# Flna, Filamin-A, Mus musculus [Q8BTM8] (entries 1 to 258 of 775)

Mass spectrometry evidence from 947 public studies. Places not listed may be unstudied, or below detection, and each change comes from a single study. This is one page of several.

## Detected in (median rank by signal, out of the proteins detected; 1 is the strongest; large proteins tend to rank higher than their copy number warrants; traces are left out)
- aortic root: rank 2 of 2400 (1 study)
- CLU177 cells: rank 3 of 4100 (1 study)
- KP-1 cells: rank 3 of 3600 (1 study)
- preosteoclasts: rank 4 of 5600 (1 study)
- skin fibroblasts: rank 4 of 5400 (1 study)
- embryo head: rank 5 of 7400 (1 study)
- middle cerebral artery: rank 2 of 1100 (1 study)
- cecum: rank 4 of 4200 (1 study)
- alveolar macrophages: rank 4 of 4000 (1 study)
- mesangial cells: rank 4 of 3500 (1 study)
- thoracic aorta: rank 4 of 4400 (2 studies, 4 to 5)
- B16-F10 cells: rank 6 of 7400 (1 study)
- cortical astrocytes: rank 4 of 3900 (2 studies, 2 to 7)
- colon: rank 4 of 3300 (12 studies, middle half 3 to 25)
- glomeruli: rank 8 of 9700 (1 study)
- LLC cells: rank 6 of 5500 (1 study)
- KPK cells: rank 5 of 3700 (1 study)
- TtT/GF cells: rank 4 of 2000 (1 study)
- AML cells: rank 7 of 5600 (1 study)
- pericytes: rank 8 of 5000 (1 study)
- reprogrammed hepatocytes: rank 7 of 3800 (1 study)
- Hoxb8-FL cells: rank 6 of 2600 (1 study)
- hepatocellular carcinoma tumor: rank 4 of 1100 (1 study)
- small mesenteric artery: rank 4 of 1100 (1 study)
- pulmonary artery smooth muscle cells: rank 6 of 2200 (1 study)
- bone marrow monocytes: rank 9 of 4100 (1 study)
- aortic arch: rank 6 of 1700 (3 studies, 4 to 9)
- fibroblasts: rank 12 of 6400 (2 studies, 5 to 19)
- aorta: rank 9 of 3600 (5 studies, 3 to 14)
- lung neutrophils: rank 10 of 4000 (2 studies, 7 to 14)
- distal colon: rank 13 of 6000 (1 study)
- muscle satellite cells: rank 9 of 2700 (1 study)
- large intestine: rank 15 of 7300 (1 study)
- alveolar type 2 cells: rank 11 of 3700 (1 study)
- spinal cord neural stem cells: rank 14 of 5400 (1 study)
- J774A.1 macrophages: rank 2 of 98 (1 study)
- T-cell blasts: rank 13 of 4100 (1 study)
- superior mesenteric artery: rank 10 of 2400 (1 study)
- E0771 cells: rank 16 of 6000 (1 study)
- forebrain: rank 18 of 7600 (1 study)
- blood basophils: rank 13 of 3700 (1 study)
- B16 cells: rank 16 of 5600 (1 study)
- ML-1 cells: rank 18 of 7000 (1 study)
- colon (Mus musculus with Citrobacter rodentium): rank 15 of 4700 (1 study)
- MPC3 cells: rank 11 of 2500 (1 study)
- blood progenitor cells: rank 20 of 8300 (1 study)
- carotid artery: rank 4 of 300 (1 study)
- lineage-negative bone marrow cells: rank 15 of 4000 (1 study)
- lung fibroblasts: rank 20 of 7100 (1 study)
- stomach: rank 21 of 7700 (3 studies, 12 to 34)
- ileum: rank 10 of 1600 (3 studies, 5 to 30)
- B cells: rank 20 of 6000 (3 studies, 17 to 31)
- cortical thymic epithelial cells: rank 14 of 2900 (1 study)
- proximal colon: rank 20 of 5900 (1 study)
- peritoneal exudate cells: rank 18 of 4700 (1 study)
- MC3T3 cells: rank 6 of 480 (1 study)
- dorsal root ganglion macrophages: rank 12 of 1900 (1 study)
- tenocytes: rank 22 of 6200 (1 study)
- intestinal smooth muscle: rank 9 of 960 (1 study)
- kidney medullary cells: rank 19 of 4200 (1 study)
- ileum (Mus musculus with Schistosoma mansoni): rank 10 of 1100 (1 study)
- iKras PDAC cells: rank 22 of 5100 (1 study)
- lung tumor-derived cells: rank 14 of 1800 (1 study)
- sublingual gland: rank 21 of 3900 (1 study)
- MH22a cells: rank 27 of 6300 (1 study)
- lung tumor: rank 26 of 5000 (2 studies, 12 to 40)
- lymph node T cells: rank 31 of 7000 (1 study)
- osteoclasts: rank 22 of 3400 (1 study)
- T cells: rank 27 of 5100 (4 studies, 15 to 420)
- naive CD4+ T cells: rank 23 of 3500 (4 studies, 3 to 34)
- podocytes: rank 30 of 5500 (2 studies, 5 to 54)
- lymph node fibroblastic reticular cells: rank 21 of 2800 (1 study)
- induced regulatory T cells: rank 25 of 3800 (1 study)
- bone marrow inflammatory monocytes: rank 34 of 6700 (1 study)
- LM3 cells: rank 32 of 5800 (1 study)
- C2C12 cells: rank 32 of 4900 (3 studies, 21 to 98)
- CT26 cells: rank 21 of 2100 (1 study)
- bone marrow myeloid cells: rank 8 of 300 (1 study)
- activated CD4+ T cells: rank 32 of 4600 (2 studies, 26 to 38)
- cardiac endothelial cells: rank 22 of 2100 (1 study)
- kidney abscess (Mus musculus with Staphylococcus aureus): rank 22 of 2100 (1 study)
- bone marrow neutrophils: rank 30 of 3700 (4 studies, 12 to 50)
- NCU10K cells: rank 29 of 3600 (1 study)
- anterior presomitic mesoderm: rank 43 of 7500 (1 study)
- NIH-3T3 cells: rank 33 of 4300 (9 studies, middle half 14 to 52)
- abscess interface (Mus musculus with Staphylococcus aureus): rank 24 of 2200 (1 study)
- kidney glomerulus: rank 48 of 8800 (1 study)
- somites: rank 45 of 7500 (1 study)
- N9 microglia: rank 42 of 6300 (1 study)
- naive CD8+ T cells: rank 36 of 4700 (2 studies, 31 to 42)
- spleen B cells: rank 41 of 5900 (2 studies, 39 to 43)
- posterior presomitic mesoderm: rank 46 of 7400 (1 study)
- retinal progenitor cells: rank 37 of 4700 (1 study)
- myeloid-derived suppressor cells: rank 10 of 340 (1 study)
- synovial fluid: rank 24 of 2000 (1 study)
- intestine: rank 43 of 6000 (4 studies, 5 to 190)
- CD4+ T cells: rank 44 of 6100 (9 studies, middle half 9 to 280)
- granulosa cells: rank 32 of 3200 (1 study)
- bone marrow-derived dendritic cells (Mus musculus with Murine coronavirus): rank 29 of 2600 (1 study)
- neural progenitor cells: rank 28 of 2400 (3 studies, 25 to 300)
- head: rank 45 of 5800 (1 study)
- jejunum: rank 42 of 4500 (4 studies, 2 to 58)
- GT1-7 cells: rank 38 of 3700 (1 study)
- lung: rank 45 of 5000 (22 studies, middle half 14 to 66)
- small intestine: rank 46 of 5200 (3 studies, 32 to 85)
- cortico-hippocampal neurons: rank 40 of 3800 (1 study)
- embryonic fibroblasts: rank 46 of 4800 (26 studies, middle half 11 to 70)
- preMegE bone marrow progenitors: rank 43 of 4200 (1 study)
- glomerular endothelial cells: rank 42 of 4000 (1 study)
- neocortex: rank 48 of 5100 (1 study)
- diaphragm: rank 56 of 6100 (1 study)
- spleen T cells: rank 42 of 3300 (1 study)
- calvarial osteoblasts: rank 51 of 4800 (1 study)
- kidney (Mus musculus with Mouse kidney parvovirus): rank 34 of 2100 (1 study)
- spleen: rank 58 of 6100 (13 studies, middle half 10 to 150)
- liver sinusoidal endothelial cells: rank 61 of 6500 (1 study)
- bEnd.3 cells: rank 57 of 5300 (2 studies, 6 to 110)
- back skin dermis: rank 34 of 1900 (1 study)
- tail tendon: rank 38 of 2300 (1 study)
- flexor digitorum brevis muscle: rank 34 of 1700 (1 study)
- primary myoblasts: rank 60 of 5000 (2 studies, 43 to 78)
- Th2 cells: rank 74 of 7200 (2 studies, 33 to 110)
- activated B cells: rank 78 of 7800 (2 studies, 17 to 140)
- NSC-34 cells: rank 70 of 6300 (1 study)
- RAW264.7 cells (Mus musculus with Streptococcus suis): rank 47 of 2800 (1 study)
- cortical cultures (Mus musculus with Human alphaherpesvirus 1): rank 58 of 4100 (1 study)
- bone marrow: rank 47 of 2600 (5 studies, 12 to 180)
- dendritic cells: rank 22 of 560 (1 study)
- natural killer cells: rank 64 of 4600 (1 study)
- forearm bone: rank 77 of 6400 (1 study)
- RAW264.7 cells: rank 68 of 4900 (5 studies, 38 to 420)
- C2C12 myoblasts: rank 41 of 1700 (1 study)
- forepaw: rank 61 of 3500 (1 study)
- ovary: rank 88 of 6900 (2 studies, 14 to 160)
- splenic CD4+ T cells: rank 44 of 1700 (1 study)
- pelvis: rank 84 of 6100 (1 study)
- Ba/F3 cells: rank 77 of 4900 (3 studies, 77 to 86)
- spinal cord stem cell cultures: rank 78 of 4900 (1 study)
- back skin: rank 67 of 3600 (1 study)
- bone marrow-derived macrophages: rank 67 of 3600 (13 studies, middle half 8 to 98)
- preCFU-E bone marrow progenitors: rank 75 of 4400 (1 study)
- monocytic MDSCs: rank 49 of 1900 (1 study)
- lens fiber cells: rank 55 of 2300 (1 study)
- macrophages: rank 86 of 5500 (2 studies, 78 to 94)
- cecal submucosal edema: rank 54 of 2100 (1 study)
- glomerulus: rank 78 of 4200 (5 studies, 27 to 120)
- gastric epithelial cells: rank 80 of 4400 (1 study)
- peritoneal mast cells: rank 88 of 4700 (1 study)
- cortical cultures: rank 68 of 2700 (2 studies, 48 to 87)
- AML12 cells: rank 85 of 4100 (3 studies, 63 to 150)
- Pfa1 cells: rank 87 of 4100 (1 study)
- RIL-175 cells: rank 63 of 1900 (1 study)
- colon epithelium (Mus musculus with Citrobacter rodentium): rank 120 of 6300 (1 study)
- circle of Willis: rank 95 of 4000 (1 study)
- mIMCD-3 cells: rank 110 of 5100 (2 studies, 33 to 180)
- periodontal ligament: rank 34 of 500 (1 study)
- calvaria: rank 100 of 4600 (1 study)
- blood myeloid cells: rank 120 of 6000 (1 study)
- hepatoma cells: rank 150 of 8600 (1 study)
- Hoxb8-derived macrophages: rank 110 of 4300 (1 study)
- muscle stem cells: rank 130 of 5900 (2 studies, 110 to 140)
- colon epithelial cells: rank 110 of 4700 (5 studies, 3 to 200)
- spinal cord macrophages: rank 150 of 8400 (1 study)
- trachea: rank 61 of 1300 (1 study)
- bone marrow-derived dendritic cells: rank 92 of 2900 (2 studies, 37 to 150)
- liver endothelial cells: rank 110 of 4100 (1 study)
- cardiac outflow tract: rank 140 of 6200 (1 study)
- intestinal crypts: rank 110 of 3800 (2 studies, 99 to 120)
- prostate: rank 100 of 3100 (2 studies, 99 to 100)
- bone marrow-derived macrophages (Mus musculus with Mycobacterium avium): rank 86 of 2100 (1 study)
- gastruloids: rank 130 of 5000 (1 study)
- skeletal muscle endothelial cells: rank 53 of 810 (1 study)
- hematopoietic stem cells: rank 73 of 1500 (3 studies, 23 to 130)
- ear dermis: rank 83 of 2000 (1 study)
- submandibular gland: rank 120 of 3900 (1 study)
- heart endothelial cells: rank 56 of 820 (1 study)
- cochlea: rank 70 of 1300 (1 study)
- cortical projection neurons: rank 75 of 1400 (1 study)
- spermatogonia: rank 160 of 5900 (2 studies, 140 to 180)
- colon absorptive progenitor cells: rank 85 of 1600 (1 study)
- reticulocytes: rank 94 of 2000 (1 study)
- leukemia stem cells: rank 170 of 6100 (2 studies, 38 to 300)
- pancreatic cancer cells: rank 180 of 7100 (1 study)
- lung endothelial cells: rank 66 of 900 (1 study)
- MEF cells: rank 160 of 5100 (1 study)
- gonadal white adipocytes: rank 200 of 7600 (1 study)
- IMG microglial cells: rank 200 of 7700 (2 studies, 120 to 270)
- intestinal crypt (Paneth cell-enriched): rank 71 of 1000 (1 study)
- lung adenocarcinoma cells: rank 170 of 5500 (1 study)
- C2C12 myotubes: rank 140 of 3700 (4 studies, 43 to 390)
- Th17 cells: rank 160 of 4600 (2 studies, 120 to 190)
- colon secretory progenitor cells: rank 79 of 1100 (1 study)
- activated splenocytes: rank 170 of 5000 (1 study)
- cortical neurons (Mus musculus with West Nile virus): rank 170 of 4800 (1 study)
- right atrium: rank 180 of 5500 (2 studies, 130 to 230)
- peritoneal macrophages: rank 200 of 6800 (1 study)
- skin: rank 120 of 2600 (4 studies, 31 to 270)
- small cell lung cancer cells: rank 190 of 5700 (1 study)
- Hoxb8-derived neutrophils: rank 160 of 3900 (1 study)
- paw skin: rank 210 of 6900 (2 studies, 180 to 240)
- visceral adipose tissue: rank 210 of 6300 (2 studies, 180 to 230)
- colon enterocytes: rank 100 of 1500 (1 study)
- pancreatic cancer organoids: rank 190 of 5100 (1 study)
- kidney: rank 190 of 4800 (26 studies, middle half 91 to 460)
- immortalized bone marrow-derived macrophages: rank 180 of 4400 (5 studies, 77 to 450)
- epididymal white adipose tissue: rank 190 of 4800 (5 studies, 2 to 410)
- tendon: rank 130 of 2300 (3 studies, 29 to 190)
- LSK hematopoietic stem and progenitor cells: rank 110 of 1500 (1 study)
- humerus: rank 43 of 240 (1 study)
- embryonic stem cells: rank 190 of 5000 (25 studies, middle half 120 to 500)
- fetal liver HSPCs: rank 170 of 3800 (1 study)
- femur: rank 170 of 3700 (2 studies, 80 to 260)
- muscle: rank 170 of 3500 (3 studies, 80 to 350)
- lens: rank 160 of 3100 (2 studies, 120 to 200)
- pancreatic epithelial cells: rank 210 of 5400 (1 study)
- thymus: rank 260 of 7800 (3 studies, 65 to 270)
- renal proximal tubule cells: rank 130 of 2000 (1 study)
- cerebral microvessels: rank 140 of 2300 (1 study)
- neural stem cells: rank 180 of 3600 (4 studies, 41 to 380)
- hippocampal slice culture: rank 130 of 1800 (1 study)
- mast cells: rank 250 of 6600 (1 study)
- cytotoxic T cells: rank 250 of 6600 (5 studies, 56 to 380)
- intestinal villus: rank 100 of 1000 (1 study)
- Neuro-2a cells: rank 230 of 5200 (4 studies, 140 to 500)
- Renca cells: rank 98 of 920 (1 study)
- immortalized macrophages: rank 190 of 3400 (2 studies, 60 to 320)
- gonadal adipose tissue: rank 260 of 6400 (1 study)
- mammary tumor cells: rank 170 of 2800 (2 studies, 19 to 330)
- extensor digitorum longus muscle: rank 140 of 1600 (1 study)
- bone marrow pro/pre-B cells: rank 220 of 4200 (1 study)
- CD8+ T cells: rank 270 of 6500 (15 studies, middle half 170 to 520)
- 3T3-L1 adipocytes: rank 180 of 3000 (1 study)
- cultured microglia: rank 280 of 7000 (1 study)
- colon crypt stem cells: rank 140 of 1600 (1 study)
- subcutaneous adipose tissue: rank 280 of 6200 (2 studies, 270 to 280)
- cancer-associated fibroblasts: rank 270 of 5500 (1 study)
- subcutaneous white adipose tissue: rank 280 of 6100 (3 studies, 230 to 370)
- γδT17 cells: rank 280 of 6100 (1 study)
- testis: rank 260 of 5200 (9 studies, middle half 98 to 790)
- brain endothelial cells: rank 200 of 3100 (7 studies, 33 to 360)
- sciatic nerve: rank 260 of 4500 (5 studies, 46 to 380)
- Pfa1 embryonic fibroblasts: rank 180 of 1900 (1 study)
- orthotopic ovarian tumor: rank 130 of 930 (1 study)
- kidney cortex: rank 180 of 1700 (2 studies, 55 to 310)
- embryonic cerebral cortex: rank 340 of 6200 (2 studies, 320 to 370)
- bronchoalveolar lavage fluid: rank 190 of 1900 (2 studies, 78 to 310)
- left atrium: rank 340 of 5300 (2 studies, 220 to 470)
- spermatocytes: rank 400 of 7000 (1 study)
- suprachiasmatic nucleus: rank 190 of 1500 (1 study)
- BV-2 cells: rank 390 of 6000 (5 studies, 110 to 550)
- neuroblastoma tumor: rank 460 of 8200 (2 studies, 430 to 490)
- dorsal root ganglion: rank 450 of 7900 (3 studies, 69 to 660)
- pancreatic ductal adenocarcinoma xenograft (Homo sapiens with Mus musculus): rank 270 of 2800 (1 study)
- J774A.1 cells: rank 290 of 3200 (2 studies, 170 to 420)
- nucleus pulposus: rank 340 of 4300 (1 study)
- astrocytes: rank 460 of 6800 (2 studies, 14 to 900)
- pluripotent stem cells: rank 460 of 7000 (1 study)
- CGR8 cells: rank 440 of 6000 (1 study)